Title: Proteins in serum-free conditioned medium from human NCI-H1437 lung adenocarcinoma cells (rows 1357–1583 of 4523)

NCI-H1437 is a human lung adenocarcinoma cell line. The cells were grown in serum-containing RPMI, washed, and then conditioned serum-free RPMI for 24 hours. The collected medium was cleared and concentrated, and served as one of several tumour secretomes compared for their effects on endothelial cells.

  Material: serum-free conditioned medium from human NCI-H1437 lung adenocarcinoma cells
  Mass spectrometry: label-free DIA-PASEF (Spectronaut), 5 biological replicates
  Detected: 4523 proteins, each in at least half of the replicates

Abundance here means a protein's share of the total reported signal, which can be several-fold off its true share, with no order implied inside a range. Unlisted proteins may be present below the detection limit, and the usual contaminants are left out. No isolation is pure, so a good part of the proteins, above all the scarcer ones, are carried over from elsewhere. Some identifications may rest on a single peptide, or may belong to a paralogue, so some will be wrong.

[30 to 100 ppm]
  ACTR1A	annotated in: cytoplasm and cytoskeleton
  AIMP1	annotated in: nucleus and cytoplasm
  AK3	annotated in: mitochondrion
  ALDH2	annotated in: mitochondrion
  ALDH3B1	annotated in: cell membrane
  AMPD2
  AP1M2	annotated in: Golgi and cytoplasmic vesicle
  APOO	annotated in: mitochondrion and secreted
  AREG	annotated in: membrane
  ARPP19	annotated in: cytoplasm
  ATOX1
  B3GAT3	annotated in: Golgi
  BCCIP	annotated in: nucleus and cytoplasm
  BLM	annotated in: nucleus
  BST2	annotated in: Golgi and cell membrane
  CAB39	annotated in: cytoplasm
  CD2AP	annotated in: cytoplasm and cytoskeleton
  CHLSN	annotated in: secreted
  CKAP4	annotated in: endoplasmic reticulum and cell membrane
  CLCC1	annotated in: endoplasmic reticulum
  CLDN1	annotated in: cell junction and tight junction
  CLPP	annotated in: mitochondrion
  CLUH	annotated in: cytoplasm and cytoplasmic granule
  COL10A1	annotated in: secreted and extracellular space
  COL5A1	annotated in: secreted and extracellular space
  COPA	annotated in: cytoplasm and Golgi
  COPE	annotated in: cytoplasm and Golgi
  CPD	annotated in: cell membrane
  CPNE1	annotated in: nucleus and cytoplasm
  CPQ	annotated in: endoplasmic reticulum and Golgi
  CSDE1	annotated in: cytoplasm and stress granule
  CTNNB1	annotated in: cytoplasm and nucleus
  CTPS1	annotated in: cytoplasm and cytosol
  CUTA
  CXCL1	annotated in: secreted
  DDX3X	annotated in: cell membrane and nucleus
  DDX6	annotated in: cytoplasm and p-body
  DENR	annotated in: cytoplasm
  DIAPH1	annotated in: cell membrane and cell projection
  DNAJA1	annotated in: membrane and cytoplasm
  DPM3	annotated in: endoplasmic reticulum
  DPYSL4	annotated in: cytoplasm
  ECI1	annotated in: mitochondrion
  EFHD2	annotated in: membrane raft
  EIF3D	annotated in: cytoplasm
  EIF3E	annotated in: cytoplasm and nucleus
  EML4	annotated in: cytoplasm and cytoskeleton
  ENPP2	annotated in: secreted
  EPHA1	annotated in: cell membrane
  EPHA7	annotated in: cell membrane
  EXTL2	annotated in: endoplasmic reticulum and secreted
  FABP1	annotated in: cytoplasm
  FARSB	annotated in: cytoplasm
  FAT1	annotated in: cell membrane and nucleus
  FAU	annotated in: cytoplasm and nucleus
  FGFRL1	annotated in: membrane
  FKBP2	annotated in: endoplasmic reticulum
  FKBP9	annotated in: endoplasmic reticulum
  FXYD3	annotated in: cell membrane
  GALNT10	annotated in: Golgi
  GATD3	annotated in: mitochondrion
  GGPS1	annotated in: cytoplasm and perinuclear region
  GMPPB	annotated in: cytoplasm
  GMPR2
  GNG12	annotated in: cell membrane
  GOLPH3	annotated in: Golgi and mitochondrion
  GSTK1	annotated in: peroxisome
  GUSB	annotated in: lysosome
  H1-10	annotated in: nucleus and chromosome
  HCFC1	annotated in: cytoplasm and nucleus
  HGD
  HIBADH	annotated in: mitochondrion
  HINT2	annotated in: mitochondrion
  HMGB2	annotated in: nucleus and chromosome
  HMOX2	annotated in: microsome membrane and endoplasmic reticulum
  HS6ST2	annotated in: membrane
  HSD17B4	annotated in: peroxisome
  HSPBP1
  HYI
  HYPK	annotated in: nucleus and cytoplasm
  IAH1
  IDH3A	annotated in: mitochondrion
  IGF2BP1	annotated in: nucleus and cytoplasm
  IMPA1	annotated in: cytoplasm
  IRF2BPL	annotated in: nucleus
  IST1	annotated in: cytoplasmic vesicle and cytoplasm
  ITGA2	annotated in: membrane
  KCT2	annotated in: membrane
  KHDRBS1	annotated in: nucleus and cytoplasm
  KIF21A	annotated in: cytoplasm and cytoskeleton
  KIF5B	annotated in: cytoplasm and cytoskeleton
  L1CAM	annotated in: cell membrane and cell projection
  LBR	annotated in: nucleus and endoplasmic reticulum
  LDLR	annotated in: cell membrane and membrane
  LGALSL
  LIN7A	annotated in: cell membrane and basolateral cell membrane
  LIPG	annotated in: secreted
  LPP	annotated in: nucleus and cytoplasm
  LRP12	annotated in: membrane and coated pit
  LRRC59	annotated in: microsome membrane and endoplasmic reticulum
  LRRFIP1	annotated in: nucleus and cytoplasm
  LSM3	annotated in: nucleus
  MACF1	annotated in: cytoplasm and cytoskeleton
  MAP7	annotated in: cytoplasm and perinuclear region
  MAPK3	annotated in: cytoplasm and nucleus
  MCM4	annotated in: nucleus and chromosome
  MCM5	annotated in: nucleus and chromosome
  MCM7	annotated in: nucleus and chromosome
  MELTF	annotated in: cell membrane
  MGAT5	annotated in: Golgi and secreted
  MGST1	annotated in: endoplasmic reticulum and mitochondrion
  MOB4	annotated in: cytoplasm and perinuclear region
  MOCS2	annotated in: cytoplasm and cytosol
  MPZL2	annotated in: membrane
  MRPL12	annotated in: mitochondrion
  MYG1	annotated in: nucleus and nucleoplasm
  MYH10	annotated in: cell projection and lamellipodium
  NAA15	annotated in: cytoplasm and nucleus
  NAE1	annotated in: cell membrane
  NAGPA	annotated in: Golgi
  NDRG1	annotated in: cytoplasm and cytosol
  NDUFAB1	annotated in: mitochondrion
  NHLRC2	annotated in: cytoplasm and cytosol
  NIPSNAP2	annotated in: mitochondrion
  NME3	annotated in: mitochondrion and cytoplasm
  NMT1	annotated in: cytoplasm and cytosol
  NNMT	annotated in: cytoplasm
  NOP2	annotated in: nucleus and nucleolus
  NOTCH2	annotated in: cell membrane and nucleus
  OAS1	annotated in: cytoplasm and mitochondrion
  OGA	annotated in: nucleus and cytoplasm
  OLFM1	annotated in: secreted and synapse
  OSBP	annotated in: cytoplasm and cytosol
  PAFAH1B3	annotated in: cytoplasm
  PBDC1
  PBK
  PFAS	annotated in: cytoplasm
  PHF5A	annotated in: nucleus
  PIK3C3	annotated in: midbody and late endosome
  PLAU	annotated in: secreted
  PLP2	annotated in: membrane
  PLPBP
  POLE3	annotated in: nucleus
  POTEKP	annotated in: cytoplasm and cytoskeleton
  PPIL1	annotated in: nucleus
  PPP1CA	annotated in: cytoplasm and nucleus
  PPP1R7	annotated in: nucleus
  PPP2R1B
  PREP	annotated in: cytoplasm
  PRKAR2A	annotated in: cytoplasm and cell membrane
  PRKDC	annotated in: nucleus and nucleolus
  PROCR	annotated in: membrane
  PROM2	annotated in: apical cell membrane and basolateral cell membrane
  PRPSAP2
  PRTFDC1
  PSMC6	annotated in: cytoplasm and nucleus
  PSMD7
  PSMD8
  PSPC1	annotated in: nucleus and nucleolus
  PTER	annotated in: cytoplasm and cytosol
  PYCR1	annotated in: mitochondrion
  QARS1	annotated in: cytoplasm and cytosol
  RAB5C	annotated in: cell membrane and early endosome membrane
  RBM4B	annotated in: nucleus and nucleolus
  RBX1	annotated in: cytoplasm and nucleus
  RHEB	annotated in: endomembrane system and lysosome
  RMDN1	annotated in: cytoplasm and cytoskeleton
  RO60	annotated in: cytoplasm
  RPAP3
  RPL36AL	annotated in: cytoplasm
  RPS12	annotated in: cytoplasm and nucleus
  RTRAF	annotated in: nucleus and cytoplasm
  SCARB1	annotated in: cell membrane and membrane
  SCP2	annotated in: peroxisome and cytoplasm
  SDF2L1	annotated in: endoplasmic reticulum
  SDHA	annotated in: mitochondrion
  SEC13	annotated in: cytoplasmic vesicle and copii-coated vesicle membrane
  SEC23A	annotated in: cytoplasmic vesicle and copii-coated vesicle membrane
  SEC23B	annotated in: cytoplasmic vesicle and copii-coated vesicle membrane
  SERPINA3	annotated in: secreted
  SERPINB5	annotated in: secreted and extracellular space
  SETD7	annotated in: nucleus and chromosome
  SEZ6L2	annotated in: cell membrane and endoplasmic reticulum
  SKIC8	annotated in: nucleus and cytoplasm
  SLC20A2	annotated in: cell membrane and apical cell membrane
  SLC44A1	annotated in: cell membrane and mitochondrion
  SLTM	annotated in: nucleus
  SNCG	annotated in: cytoplasm and perinuclear region
  SNRPA	annotated in: nucleus
  SNRPD1	annotated in: cytoplasm and cytosol
  SOD2	annotated in: mitochondrion
  SPR	annotated in: cytoplasm
  SRP68	annotated in: cytoplasm and nucleus
  SRP9	annotated in: cytoplasm
  SRSF10	annotated in: nucleus and cytoplasm
  STOM	annotated in: cell membrane and cytoplasm
  STUB1	annotated in: cytoplasm and nucleus
  SUB1	annotated in: nucleus
  SUCLG1	annotated in: mitochondrion
  SUCLG2	annotated in: mitochondrion
  SULT1A1	annotated in: cytoplasm
  TAPBP	annotated in: endoplasmic reticulum
  TAX1BP3	annotated in: cytoplasm and nucleus
  TIAL1	annotated in: nucleus and cytoplasm
  TIMM13	annotated in: mitochondrion
  TIMP4	annotated in: secreted
  TNFRSF1A	annotated in: cell membrane and Golgi
  TPD52L1
  TRAPPC3	annotated in: Golgi and endoplasmic reticulum
  TRIM25	annotated in: cytoplasm and stress granule
  TRIM29	annotated in: cytoplasm and lysosome
  TST	annotated in: mitochondrion
  TWF1	annotated in: cytoplasm and cytoskeleton
  TYRO3	annotated in: cell membrane
  UBAP2L	annotated in: nucleus and chromosome
  UBE2E3	annotated in: nucleus and cytoplasm
  UBFD1
  UBQLN1	annotated in: cytoplasm and nucleus
  UFL1	annotated in: endoplasmic reticulum and cytoplasm
  VPS25	annotated in: cytoplasm and endosome membrane
  VPS28	annotated in: cell membrane and late endosome membrane
  VSIG10L	annotated in: membrane
  WBP11	annotated in: nucleus and cytoplasm
  WDR12	annotated in: nucleus and nucleolus
  XPNPEP3	annotated in: mitochondrion and cytoplasm
  XPOT	annotated in: nucleus and cytoplasm
  ZNF814/ZNF552